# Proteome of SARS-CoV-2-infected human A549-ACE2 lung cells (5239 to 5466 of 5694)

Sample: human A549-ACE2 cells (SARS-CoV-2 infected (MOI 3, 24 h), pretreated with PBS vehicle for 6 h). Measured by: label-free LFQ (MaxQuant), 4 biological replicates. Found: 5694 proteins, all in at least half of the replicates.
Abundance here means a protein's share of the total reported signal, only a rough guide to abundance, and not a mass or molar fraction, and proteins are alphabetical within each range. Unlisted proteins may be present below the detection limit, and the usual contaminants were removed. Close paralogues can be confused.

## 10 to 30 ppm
AKT3 (RAC-gamma serine/threonine-protein kinase); ANAPC4 (Anaphase-promoting complex subunit 4); ANKRD40 (Ankyrin repeat domain-containing protein 40); AP4M1 (AP-4 complex subunit mu-1); BCAR3 (Breast cancer anti-estrogen resistance protein 3); BCAS3 (BCAS3 microtubule associated cell migration factor); CASP9 (Caspase-9); CDC45 (Cell division control protein 45 homolog); CEBPG (CCAAT/enhancer-binding protein gamma); CHML (Rab proteins geranylgeranyltransferase component A 2); COG3 (Conserved oligomeric Golgi complex subunit 3); CYFIP2 (Cytoplasmic FMR1-interacting protein 2); DTNB (Dystrobrevin beta); EML3 (Echinoderm microtubule-associated protein-like 3); ERCC5 (DNA excision repair protein ERCC-5); FANCD2 (Fanconi anemia group D2 protein); FASTKD1 (FAST kinase domain-containing protein 1, mitochondrial); FGD4 (FYVE, RhoGEF and PH domain-containing protein 4); FPGT (Fucose-1-phosphate guanylyltransferase); FRYL (Protein furry homolog-like); GAN (Gigaxonin); GPX2 (Glutathione peroxidase 2); H6PD (GDH/6PGL endoplasmic bifunctional protein); HHIPL2 (HHIP-like protein 2); ITFG2 (KICSTOR complex protein ITFG2); IVNS1ABP (Influenza virus NS1A-binding protein); KCTD15 (BTB/POZ domain-containing protein KCTD15).
KIF16B (Kinesin-like protein KIF16B); LRRC8C (Volume-regulated anion channel subunit LRRC8C); MICAL2 ([F-actin]-monooxygenase MICAL2); MTG1 (Mitochondrial ribosome-associated GTPase 1); MTMR10 (Myotubularin-related protein 10); MTMR12 (Myotubularin-related protein 12); NFKBIE (NF-kappa-B inhibitor epsilon); NR2F2 (COUP transcription factor 2); OTUD5 (OTU domain-containing protein 5); PARG (Poly(ADP-ribose) glycohydrolase); PHKA2 (Phosphorylase b kinase regulatory subunit alpha, liver isoform); PI4KB (Phosphatidylinositol 4-kinase beta); POLR3B (DNA-directed RNA polymerase III subunit RPC2); PRCP (Lysosomal Pro-X carboxypeptidase); PTPRA (Receptor-type tyrosine-protein phosphatase alpha); RANBP10 (Ran-binding protein 10); RBMS2 (RNA-binding motif, single-stranded-interacting protein 2); SAP30 (Histone deacetylase complex subunit SAP30); SGCE (Epsilon-sarcoglycan); SHOC2 (Leucine-rich repeat protein SHOC-2); SLC31A1 (High affinity copper uptake protein 1); SLU7 (Pre-mRNA-splicing factor SLU7); SPDL1 (Protein Spindly); TANGO6 (Transport and Golgi organization protein 6 homolog); TDP1 (Tyrosyl-DNA phosphodiesterase 1); TFAP4 (Transcription factor AP-4); THAP11 (THAP domain-containing protein 11).
TIMM23/TIMM23B (Mitochondrial import inner membrane translocase subunit Tim23); TMEM131 (Transmembrane protein 131); TUBGCP5 (Gamma-tubulin complex component 5); UBR1 (E3 ubiquitin-protein ligase UBR1); WDR47 (WD repeat-containing protein 47); XPR1 (Solute carrier family 53 member 1); ZMYND11 (Zinc finger MYND domain-containing protein 11).

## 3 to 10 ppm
ABHD4 ((Lyso)-N-acylphosphatidylethanolamine lipase); AKTIP (AKT-interacting protein); AP4E1 (AP-4 complex subunit epsilon-1); APLP1 (Amyloid beta precursor like protein 1); APPL2 (DCC-interacting protein 13-beta); ARL4C (ADP-ribosylation factor-like protein 4C); ASMTL (Probable bifunctional dTTP/UTP pyrophosphatase/methyltransferase protein); ASS1 (Argininosuccinate synthase); ATL1 (Atlastin-1); ATP7A (Copper-transporting ATPase 1); ATXN3 (Ataxin-3); AURKA (Aurora kinase A); B3GALT6 (Beta-1,3-galactosyltransferase 6); B4GALT3 (Beta-1,4-galactosyltransferase 3); BCL10 (B-cell lymphoma/leukemia 10); BRAP (BRCA1-associated protein); BRF1 (Transcription factor IIIB 90 kDa subunit); CALCOCO1 (Calcium-binding and coiled-coil domain-containing protein 1); CAMKK1 (Calcium/calmodulin-dependent protein kinase kinase 1); CARD8 (Caspase recruitment domain-containing protein 8); CASTOR1 (Cytosolic arginine sensor for mTORC1 subunit 1); CDCA8 (Borealin); CGN (Cingulin); CHEK1 (Serine/threonine-protein kinase Chk1); CINP (Cyclin-dependent kinase 2-interacting protein); CIZ1 (Cip1-interacting zinc finger protein).
CMTR2 (Cap-specific mRNA (nucleoside-2'-O-)-methyltransferase 2); COMMD7 (COMM domain-containing protein 7); COMTD1 (Catechol O-methyltransferase domain-containing protein 1); CP (Ceruloplasmin); CTDSPL2 (CTD small phosphatase-like protein 2); CXCL5 (C-X-C motif chemokine 5); DCAF7 (DDB1- and CUL4-associated factor 7); DHRSX (Polyprenol dehydrogenase); DNAJB14 (DnaJ homolog subfamily B member 14); DNAJB2 (DnaJ homolog subfamily B member 2); DPYSL4 (Dihydropyrimidinase-related protein 4); EFR3A (Protein EFR3 homolog A); EIF2AK4 (eIF-2-alpha kinase GCN2); ENPP1 (Ectonucleotide pyrophosphatase/phosphodiesterase family member 1); EP300 (Histone acetyltransferase p300); EPB41L5 (Band 4.1-like protein 5); ERBB2 (Receptor tyrosine-protein kinase erbB-2); ETFDH (Electron transfer flavoprotein-ubiquinone oxidoreductase, mitochondrial); FLRT3 (Leucine-rich repeat transmembrane protein FLRT3); GGCX (Vitamin K-dependent gamma-carboxylase); GHDC (GH3 domain-containing protein); GLCE (D-glucuronyl C5-epimerase); GLI2 (Zinc finger protein GLI2); GPRIN2 (G protein-regulated inducer of neurite outgrowth 2); GTSE1 (G2 and S phase-expressed protein 1); HAUS3 (HAUS augmin-like complex subunit 3).
HERPUD1 (Homocysteine-responsive endoplasmic reticulum-resident ubiquitin-like domain member 1 protein); HERPUD2 (Homocysteine-responsive endoplasmic reticulum-resident ubiquitin-like domain member 2 protein); HID1 (Protein HID1); HPS5 (BLOC-2 complex member HPS5); HSD17B8 ((3R)-3-hydroxyacyl-CoA dehydrogenase); HSPG2 (Basement membrane-specific heparan sulfate proteoglycan core protein); IBA57 (Iron-sulfur cluster assembly factor IBA57, mitochondrial); IFT140 (Intraflagellar transport protein 140 homolog); IMPACT (Protein IMPACT); INCENP (Inner centromere protein); INPP4A (Inositol polyphosphate-4-phosphatase type I A); INTS10 (Integrator complex subunit 10); IPO13 (Importin-13); KDM6A/UTY (Lysine-specific demethylase 6A); KIF15 (Kinesin-like protein KIF15); KIN (DNA/RNA-binding protein KIN17); KMT2A (Histone-lysine N-methyltransferase 2A); LRRC14 (Leucine-rich repeat-containing protein 14); MAEA (E3 ubiquitin-protein transferase MAEA); MAGI3 (Membrane-associated guanylate kinase, WW and PDZ domain-containing protein 3); MAP3K21 (Mitogen-activated protein kinase kinase kinase 21); MAP3K7 (Mitogen-activated protein kinase kinase kinase 7); MAPK9 (Mitogen-activated protein kinase 9); MCOLN1 (Mucolipin-1); MCUB (Calcium uniporter regulatory subunit MCUb, mitochondrial); MFHAS1 (Malignant fibrous histiocytoma-amplified sequence 1).
MFSD5 (Molybdate-anion transporter); MGAT4B (Alpha-1,3-mannosyl-glycoprotein 4-beta-N-acetylglucosaminyltransferase B); Mgu (Uroporphyrinogen-III synthase); MINK1 (Misshapen-like kinase 1); MIS18A (Protein Mis18-alpha); MTHFSD (Methenyltetrahydrofolate synthase domain-containing protein); MTRF1L (Peptide chain release factor 1-like, mitochondrial); MYO5C (Unconventional myosin-Vc); NAA16 (N-alpha-acetyltransferase 16, NatA auxiliary subunit); NCBP2 (Nuclear cap-binding protein subunit 2); NCOA6 (Nuclear receptor coactivator 6); NDOR1 (NADPH-dependent diflavin oxidoreductase 1); NFYA (Nuclear transcription factor Y subunit alpha); NOTCH3 (Neurogenic locus notch homolog protein 3); NRDE2 (Nuclear exosome regulator NRDE2); OPLAH (5-oxoprolinase); OSGEPL1 (tRNA N6-adenosine threonylcarbamoyltransferase, mitochondrial); PARS2 (Probable proline--tRNA ligase, mitochondrial); PAXBP1 (PAX3- and PAX7-binding protein 1); PDPR (Pyruvate dehydrogenase phosphatase regulatory subunit, mitochondrial); PLCB4 (1-phosphatidylinositol 4,5-bisphosphate phosphodiesterase beta-4); PLEKHA1 (Pleckstrin homology domain-containing family A member 1); PMF1 (Polyamine-modulated factor 1); POGLUT1 (Protein O-glucosyltransferase 1); POLD3 (DNA polymerase delta subunit 3); POLR3F (DNA-directed RNA polymerase III subunit RPC6).
PRPF38B (Pre-mRNA-splicing factor 38B); PSEN1 (Presenilin-1); PSMC3IP (Homologous-pairing protein 2 homolog); PTOV1 (Prostate tumor-overexpressed gene 1 protein); PYCARD (Apoptosis-associated speck-like protein containing a CARD); R3HCC1 (R3H and coiled-coil domain-containing protein 1); R3HDM1 (R3H domain-containing protein 1); RAD51C (DNA repair protein RAD51 homolog 3); RALGAPA1 (Ral GTPase-activating protein subunit alpha-1); RARS2 (Probable arginine--tRNA ligase, mitochondrial); RBM20 (RNA-binding protein 20); RILPL1 (RILP-like protein 1); RPS6KA4 (Ribosomal protein S6 kinase alpha-4); RSRC2 (Arginine/serine-rich coiled-coil protein 2); SAMD11 (Sterile alpha motif domain-containing protein 11); SARM1 (NAD(+) hydrolase SARM1); SBF1 (Myotubularin-related protein 5); SENP1 (Sentrin-specific protease 1); SHB (SH2 domain-containing adapter protein B); SKA3 (Spindle and kinetochore-associated protein 3); SLC19A1 (Reduced folate transporter); SLC25A17 (Peroxisomal membrane protein PMP34); SLFN11 (Schlafen family member 11); SMDT1 (Essential MCU regulator, mitochondrial); SPP1 (Osteopontin); SPTY2D1 (Protein SPT2 homolog).
STK11IP (Serine/threonine-protein kinase 11-interacting protein); SYT1 (Synaptotagmin-1); TAB2 (TGF-beta-activated kinase 1 and MAP3K7-binding protein 2); TBC1D8 (TBC1 domain family member 8); TDRP (Testis development-related protein); TEP1 (Telomerase protein component 1); TGFBRAP1 (Transforming growth factor-beta receptor-associated protein 1); TLE3 (Transducin-like enhancer protein 3); TMEM161A (Transmembrane protein 161A); TMEM259 (Membralin); TMEM50A (Transmembrane protein 50A); TNFRSF10D (Tumor necrosis factor receptor superfamily member 10D); TONSL (Tonsoku-like protein); TOPBP1 (DNA topoisomerase 2-binding protein 1); TRAPPC5 (Trafficking protein particle complex subunit 5); TRIM27 (Zinc finger protein RFP); TRMT10A (tRNA methyltransferase 10 homolog A); TSPAN13 (Tetraspanin-13); TTC13 (Tetratricopeptide repeat protein 13); TTC17 (Tetratricopeptide repeat protein 17); UCKL1 (Uridine-cytidine kinase-like 1); ULK3 (Serine/threonine-protein kinase ULK3); URGCP (Up-regulator of cell proliferation); USP32 (Ubiquitin carboxyl-terminal hydrolase 32); VANGL1 (Vang-like protein 1); VGLL4 (Transcription cofactor vestigial-like protein 4).
VIL1 (Villin-1); VPS39 (Vam6/Vps39-like protein); VTI1A (Vesicle transport through interaction with t-SNAREs homolog 1A); WDR59 (GATOR2 complex protein WDR59); YAE1 (Protein YAE1 homolog); ZDHHC20 (Palmitoyltransferase ZDHHC20); ZFAND5 (AN1-type zinc finger protein 5); ZMYM4 (Zinc finger MYM-type protein 4); ZNF346 (Zinc finger protein 346); ZNF444 (Zinc finger protein 444); ZYG11B (Protein zyg-11 homolog B).